## TG 14:0_36:4

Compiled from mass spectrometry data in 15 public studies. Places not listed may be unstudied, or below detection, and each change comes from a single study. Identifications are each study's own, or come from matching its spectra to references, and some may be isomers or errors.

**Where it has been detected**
- blood plasma (Homo sapiens) [4 studies]
- blood serum (Homo sapiens) [1 study]
- adipose stem cells (Homo sapiens) [1 study]
- umbilical cord blood plasma (Homo sapiens) [1 study]
- MCF-7 cells (Homo sapiens) [1 study]
- T-47D cells (Homo sapiens) [1 study]
- feces (Homo sapiens) [1 study]
- A549 cells (Homo sapiens) [1 study]
- blood plasma (Mus musculus) [1 study]
- liver (Mus musculus) [1 study]
- white adipose tissue (Myotis lucifugus) [1 study]
- liver (Rattus norvegicus) [1 study]

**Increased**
- long-chain triglyceride ketogenic diet vs control diet — plasma of mice bearing A375 human melanoma xenografts — 2.9x (n=11)
- LCT-MCT ketogenic diet vs control diet — plasma of mice bearing A375 human melanoma xenografts — 2.8x (n=10)
- long-chain triglyceride ketogenic diet vs control diet — plasma of mice bearing WM3000 human melanoma xenografts — 6.2x (n=12)
- LCT-MCT ketogenic diet vs control diet — plasma of mice bearing WM3000 human melanoma xenografts — 6.1x (n=12)
- long-chain triglyceride ketogenic diet vs control diet — plasma of mice bearing WM47 human melanoma xenografts — 3x (n=7)
- TLR2 ligand (48 h) vs no ligand, both preloaded with acetylated LDL — bone marrow-derived macrophages from male C57BL/6J mice — 2.1x (n=4)
- TLR3 ligand (48 h) vs no ligand, both preloaded with acetylated LDL — bone marrow-derived macrophages from male C57BL/6J mice — 6.9x (n=4)
- TLR4 ligand (48 h) vs no ligand, both preloaded with acetylated LDL — bone marrow-derived macrophages from male C57BL/6J mice — 19x (n=4)
- TLR7 ligand (48 h) vs no ligand, both preloaded with acetylated LDL — bone marrow-derived macrophages from male C57BL/6J mice — 15x (n=4)
- TLR9 ligand (48 h) vs no ligand, both preloaded with acetylated LDL — bone marrow-derived macrophages from male C57BL/6J mice — 3x (n=4)
- giredestrant (1 nM, 7 days) vs DMSO — human MCF-7 breast cancer cells — 2.2x (n=4)
- giredestrant plus palbociclib (7 days) vs DMSO — human MCF-7 breast cancer cells — 4.5x (n=4)
- giredestrant plus palbociclib (7 days) vs DMSO — human T-47D breast cancer cells — 1.5x (n=4)

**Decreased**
- chronic 10% CCl4 vs olive oil control — liver of adult male mice — 2x (n=6)